**Staphylococcus aureus BPH2819 proteome in pooled human serum versus RPMI 1640**

The clinical isolate Staphylococcus aureus BPH2819 was pre-grown in brain heart infusion broth. It was then incubated for 2 h either in pooled donor human serum or in RPMI 1640 medium, to model entry into the blood. Serum supplies host nutrients but withholds iron and carries immune proteins. Only bacterial proteins were quantified, because human sequences were excluded from the search library.

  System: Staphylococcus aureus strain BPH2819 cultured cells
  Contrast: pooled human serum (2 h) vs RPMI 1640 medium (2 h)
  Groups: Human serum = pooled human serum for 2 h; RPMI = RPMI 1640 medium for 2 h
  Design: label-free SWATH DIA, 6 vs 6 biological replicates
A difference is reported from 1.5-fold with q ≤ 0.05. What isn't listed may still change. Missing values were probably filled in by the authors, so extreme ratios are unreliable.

Of 1005 proteins tested, 90 were higher and 83 lower in “Human serum” than in “RPMI”.

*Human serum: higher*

| Symbol | Name | Factor | Consistent replicates |
| --- | --- | --- | --- |
| fib | Fibrinogen-binding protein | 10x | 6/6 |
| SACOL1164 | fibrinogen-binding protein | 6.9x | 6/6 |
| SACOL2412 | penicillin-hydrolyzing class A beta-lactamase BlaZ | 5.7x | 6/6 |
| sbi | Immunoglobulin-binding protein Sbi | 5.7x | 6/6 |
| fnbA | Fibronectin-binding protein A | 5.5x | 6/6 |
| msrA | Peptide methionine sulfoxide reductase MsrA | 5.3x | 6/6 |
| fnbB | fibronectin-binding protein FnbB | 5.1x | 6/6 |
| isdA | Iron-regulated surface determinant protein A | 4.5x | 6/6 |
| SACOL2439 | Lipoprotein, putative | 4.4x | 6/6 |
| SACOL2315 | Uncharacterized protein | 4.4x | 6/6 |
| isdB | Iron-regulated surface determinant protein B | 4.4x | 6/6 |
| prsA | Foldase protein PrsA | 4.2x | 6/6 |
| pbp3 | penicillin-binding protein 2 | 4.2x | 6/6 |
| SACOL1903 | UPF0754 membrane protein SACOL1903 | 4.2x | 6/6 |
| SACOL0299 | peptide-methionine (R)-S-oxide reductase | 3.7x | 6/6 |
| dnaX | DNA polymerase III subunit gamma/tau | 3.5x | 6/6 |
| SACOL1705 | DUF4930 family protein | 3.4x | 6/6 |
| rocA | 1-pyrroline-5-carboxylate dehydrogenase | 3.4x | 6/6 |
| isdI | Heme oxygenase (staphylobilin-producing) 2 | 3.4x | 6/6 |
| gatD | Lipid II isoglutaminyl synthase (glutamine-hydrolyzing) subunit GatD | 3.3x | 6/6 |
| drp35 | Lactonase drp35 | 3x | 6/6 |
| argG | Argininosuccinate synthase | 3x | 6/6 |
| mgt | Monofunctional glycosyltransferase | 2.9x | 6/6 |
| trpB | Tryptophan synthase beta chain | 2.9x | 6/6 |
| SACOL0549 | nucleotide pyrophosphohydrolase | 2.8x | 6/6 |
| gapA2 | Glyceraldehyde-3-phosphate dehydrogenase 2 | 2.7x | 6/6 |
| nanA | N-acetylneuraminate lyase | 2.7x | 6/6 |
| putA | proline dehydrogenase | 2.7x | 6/6 |
| SACOL2302 | transcriptional regulator | 2.6x | 6/6 |
| SACOL0799 | siderophore ABC transporter substrate-binding protein | 2.6x | 6/6 |
| SACOL2436 | membrane protein | 2.6x | 6/6 |
| SACOL2167 | ABC transporter substrate-binding protein | 2.6x | 6/6 |
| SACOL2476 | staphylopine-dependent metal ABC transporter substrate-binding protein CntA | 2.5x | 6/6 |
| SACOL0178 | PTS system MurNAc-GlcNAc-specific EIIBC component | 2.5x | 6/6 |
| SACOL2169 | staphyloferrin A synthetase SfaB | 2.5x | 6/6 |
| SACOL1670 | UPF0473 protein SACOL1670 | 2.4x | 6/6 |
| SACOL0962 | glycerophosphodiester phosphodiesterase | 2.4x | 6/6 |
| rsmG | Ribosomal RNA small subunit methyltransferase G | 2.4x | 6/6 |
| sirA | staphyloferrin B ABC transporter substrate-binding protein SirA | 2.4x | 6/6 |
| SACOL0688 | metal ABC transporter substrate-binding protein | 2.4x | 6/6 |
| SACOL2132 | thiol-disulfide oxidoreductase DCC family protein | 2.4x | 6/6 |
| SACOL2448 | 2-dehydropantoate 2-reductase | 2.3x | 6/6 |
| fmtA | Teichoic acid D-alanine hydrolase | 2.3x | 5/6 |
| lyrA | Lysostaphin resistance protein A | 2.3x | 6/6 |
| nrdR | Transcriptional repressor NrdR | 2.3x | 6/6 |
| crr | PTS system glucose-specific EIIA component | 2.3x | 6/6 |
| SACOL1065 | polyisoprenyl-teichoic acid--peptidoglycan teichoic acid transferase | 2.3x | 6/6 |
| murA2 | UDP-N-acetylglucosamine 1-carboxyvinyltransferase 2 | 2.2x | 6/6 |
| radA | DNA repair protein RadA | 2.2x | 6/6 |
| SACOL1777 | trypsin-like serine protease | 2.2x | 5/6 |
| isdH | Iron-regulated surface determinant protein H | 2.1x | 6/6 |
| SACOL2127 | membrane protein | 2.1x | 6/6 |
| dnaA | Chromosomal replication initiator protein DnaA | 2.1x | 6/6 |
| SACOL1570 | Asp23/Gls24 family envelope stress response protein | 2x | 6/6 |
| nagB | Glucosamine-6-phosphate deaminase | 2x | 6/6 |
| ispA | polyprenyl synthetase family protein | 2x | 6/6 |
| vraS | Sensor protein VraS | 1.9x | 6/6 |
| mnmG | tRNA uridine 5-carboxymethylaminomethyl modification enzyme MnmG | 1.9x | 6/6 |
| odhB | Dihydrolipoyllysine-residue succinyltransferase component of 2-oxoglutarate dehydrogenase complex | 1.9x | 5/6 |
| pckA | Phosphoenolpyruvate carboxykinase (ATP) | 1.8x | 6/6 |
| SACOL1387 | Uncharacterized protein SACOL1387 | 1.8x | 6/6 |
| SACOL0874 | nitroreductase | 1.8x | 6/6 |
| clpL | ATP-dependent Clp protease ATP-binding subunit ClpL | 1.8x | 6/6 |
| hpf | Ribosome hibernation promotion factor | 1.8x | 6/6 |
| SACOL1034 | lipoate--protein ligase | 1.7x | 6/6 |
| pnbA | carboxylesterase/lipase family protein | 1.7x | 5/6 |
| malA | alpha-glucosidase | 1.7x | 6/6 |
| pyrD | quinone-dependent dihydroorotate dehydrogenase | 1.7x | 6/6 |
| SACOL0876 | arsenate reductase family protein | 1.7x | 6/6 |
| gatC | Aspartyl/glutamyl-tRNA(Asn/Gln) amidotransferase subunit C | 1.7x | 6/6 |
| mraZ | Transcriptional regulator MraZ | 1.6x | 6/6 |
| ldh2 | L-lactate dehydrogenase 2 | 1.6x | 6/6 |
| SACOL2174 | DUF2273 domain-containing protein | 1.6x | 6/6 |
| gcvPB | Probable glycine dehydrogenase (decarboxylating) subunit 2 | 1.6x | 6/6 |
| spx | Global transcriptional regulator Spx | 1.6x | 6/6 |
| srrB | Sensor protein SrrB | 1.6x | 6/6 |
| folA | Dihydrofolate reductase | 1.6x | 6/6 |
| SACOL1115 | UPF0637 protein SACOL1115 | 1.6x | 6/6 |
| SACOL2570 | Putative acetyltransferase SACOL2570 | 1.6x | 6/6 |
| walR | Transcriptional regulatory protein WalR | 1.6x | 6/6 |
| pgcA | Phosphoglucomutase | 1.6x | 6/6 |
| ipdC | alpha-keto acid decarboxylase family protein | 1.6x | 6/6 |
| birA | biotin--[acetyl-CoA-carboxylase] ligase | 1.5x | 6/6 |
| SACOL1992 | thioredoxin family protein | 1.5x | 6/6 |
| traP | Signal transduction protein TRAP | 1.5x | 6/6 |
| SACOL0708 | dihydroxyacetone kinase subunit L | 1.5x | 6/6 |
| nadK | NAD kinase | 1.5x | 6/6 |
| rimM | Ribosome maturation factor RimM | 1.5x | 6/6 |
| cdr | Coenzyme A disulfide reductase | 1.5x | 6/6 |
| clpP | ATP-dependent Clp protease proteolytic subunit | 1.5x | 6/6 |

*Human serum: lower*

| Gene | Name | Factor | Consistent replicates |
| --- | --- | --- | --- |
| purD | Phosphoribosylamine--glycine ligase | 9.1x | 6/6 |
| purC | Phosphoribosylaminoimidazole-succinocarboxamide synthase | 8.8x | 6/6 |
| purF | Amidophosphoribosyltransferase | 8.5x | 6/6 |
| purE | 5-(carboxyamino)imidazole ribonucleotide mutase | 7.9x | 6/6 |
| purH | Bifunctional purine biosynthesis protein PurH | 6.8x | 6/6 |
| purS | phosphoribosylformylglycinamidine synthase subunit PurS | 6.7x | 6/6 |
| purQ | Phosphoribosylformylglycinamidine synthase subunit PurQ | 6.6x | 6/6 |
| purK | N5-carboxyaminoimidazole ribonucleotide synthase | 6.4x | 6/6 |
| isaA | Probable transglycosylase IsaA | 6.3x | 6/6 |
| nreC | Oxygen regulatory protein NreC | 5.8x | 6/6 |
| purL | Phosphoribosylformylglycinamidine synthase subunit PurL | 5.5x | 6/6 |
| purM | Phosphoribosylformylglycinamidine cyclo-ligase | 5.5x | 6/6 |
| narH | nitrate reductase subunit beta | 5.1x | 6/6 |
| nirD | nitrite reductase small subunit NirD | 4.6x | 6/6 |
| purN | Phosphoribosylglycinamide formyltransferase | 4.5x | 6/6 |
| narG | nitrate reductase subunit alpha | 4.2x | 6/6 |
| nirB | NAD(P)/FAD-dependent oxidoreductase | 3.6x | 6/6 |
| SACOL2396 | uroporphyrinogen-III C-methyltransferase, partial | 3.5x | 6/6 |
| lipA | Lipoyl synthase | 3.3x | 6/6 |
| purB | Adenylosuccinate lyase | 3.2x | 6/6 |
| oppF | ATP-binding cassette domain-containing protein | 3.1x | 6/6 |
| narJ | nitrate reductase molybdenum cofactor assembly chaperone | 3.1x | 6/6 |
| SACOL1633 | tRNA (N(6)-L-threonylcarbamoyladenosine(37)-C(2))-methylthiotransferase MtaB | 3.1x | 6/6 |
| coaD | Phosphopantetheine adenylyltransferase | 2.7x | 6/6 |
| SACOL2583 | N-acetyltransferase | 2.7x | 6/6 |
| potA | Spermidine/putrescine import ATP-binding protein PotA | 2.6x | 6/6 |
| gntK | gluconokinase | 2.6x | 6/6 |
| rpsU | Small ribosomal subunit protein bS21 | 2.6x | 6/6 |
| SACOL2391 | GAF domain-containing protein | 2.5x | 6/6 |
| rpsJ | Small ribosomal subunit protein uS10 | 2.4x | 6/6 |
| sarS | HTH-type transcriptional regulator SarS | 2.4x | 6/6 |
| SACOL2525 | ATP-binding cassette domain-containing protein | 2.3x | 6/6 |
| SACOL2718 | anion permease | 2.3x | 6/6 |
| rpsI | Small ribosomal subunit protein uS9 | 2.2x | 6/6 |
| glnA | Glutamine synthetase | 2.2x | 6/6 |
| rpmC | Large ribosomal subunit protein uL29 | 2.2x | 6/6 |
| SACOL0731 | LysR family transcriptional regulator | 2.2x | 6/6 |
| hsdR | Type I restriction enzyme SauCOLORF180P endonuclease subunit | 2.2x | 6/6 |
| serA | phosphoglycerate dehydrogenase | 2.2x | 6/6 |
| SACOL0267 | Uncharacterized protein | 2.1x | 5/6 |
| rpmF | Large ribosomal subunit protein bL32 | 2.1x | 6/6 |
| SACOL2567 | TetR/AcrR family transcriptional regulator | 2.1x | 6/6 |
| SACOL2383 | DUF3139 domain-containing protein | 2.1x | 6/6 |
| SACOL0238 | CDP-glycerol glycerophosphotransferase family protein | 2.1x | 6/6 |
| guaC | GMP reductase | 2x | 6/6 |
| acnA | Aconitate hydratase A | 2x | 6/6 |
| ung | Uracil-DNA glycosylase | 2x | 6/6 |
| rplS | Large ribosomal subunit protein bL19 | 2x | 6/6 |
| SACOL2002 | 77 kDa membrane protein | 1.9x | 5/6 |
| nrdD | anaerobic ribonucleoside-triphosphate reductase | 1.8x | 6/6 |
| ssb | Single-stranded DNA-binding protein 1 | 1.8x | 6/6 |
| sarR | HTH-type transcriptional regulator SarR | 1.8x | 6/6 |
| SACOL1427 | ATP-binding cassette domain-containing protein | 1.8x | 6/6 |
| SACOL2245 | GNAT family N-acetyltransferase | 1.8x | 6/6 |
| SACOL1503 | TPR domain protein | 1.8x | 5/6 |
| SACOL0259 | Uncharacterized protein | 1.8x | 6/6 |
| rpsB | Small ribosomal subunit protein uS2 | 1.8x | 6/6 |
| nreB | Oxygen sensor histidine kinase NreB | 1.7x | 6/6 |
| SACOL0612 | glycosyltransferase | 1.7x | 6/6 |
| SACOL1239 | Asp23/Gls24 family envelope stress response protein | 1.7x | 6/6 |
| rlmH | Ribosomal RNA large subunit methyltransferase H | 1.7x | 6/6 |
| ftnA | Bacterial non-heme ferritin | 1.7x | 6/6 |
| SACOL0467 | SDR family oxidoreductase | 1.7x | 6/6 |
| SACOL2175 | alkaline shock response membrane anchor protein AmaP | 1.6x | 5/6 |
| mtnN | 5'-methylthioadenosine/S-adenosylhomocysteine nucleosidase | 1.6x | 6/6 |
| SACOL1904 | transcriptional regulator | 1.6x | 6/6 |
| rsbU | serine phosphatase | 1.6x | 6/6 |
| purA | Adenylosuccinate synthetase | 1.6x | 6/6 |
| SACOL2020 | nitroreductase family protein | 1.6x | 6/6 |
| agrA | Accessory gene regulator A | 1.6x | 5/6 |
| SACOL2278 | acyl-CoA dehydrogenase | 1.6x | 6/6 |
| hemC | Porphobilinogen deaminase | 1.6x | 6/6 |
| SACOL0792 | class 1b ribonucleoside-diphosphate reductase subunit alpha | 1.6x | 6/6 |
| rpiA | Ribose-5-phosphate isomerase A | 1.6x | 5/6 |
| arcA | Arginine deiminase | 1.6x | 6/6 |
| rsbW | Serine-protein kinase RsbW | 1.6x | 6/6 |
| rpsD | Small ribosomal subunit protein uS4 | 1.6x | 6/6 |
| sarX | HTH-type transcriptional regulator SarX | 1.5x | 6/6 |
| SACOL2363 | L-lactate permease | 1.5x | 6/6 |
| SACOL2731 | cold-shock protein | 1.5x | 6/6 |
| pyrB | Aspartate carbamoyltransferase catalytic subunit | 1.5x | 6/6 |
| pdhC | Dihydrolipoyllysine-residue acetyltransferase component of pyruvate dehydrogenase complex | 1.5x | 6/6 |
| SACOL0721 | DUF47 domain-containing protein | 1.5x | 6/6 |

The purine biosynthesis pathway falls strongly, with purD, purC, purF, purE, purH, purS and purQ each down roughly 6- to 9-fold. The nitrate and nitrite reductase subunits (narG, narH, nirD), the nitrate reductase assembly chaperone NarJ and the oxygen-responsive regulator NreC are also lower. Raised proteins include the fibrinogen- and fibronectin-binding adhesins, Sbi, the iron-regulated surface determinants isdA, isdB and isdI, and the methionine sulfoxide reductases MsrA and SACOL0299, which repair oxidized proteins.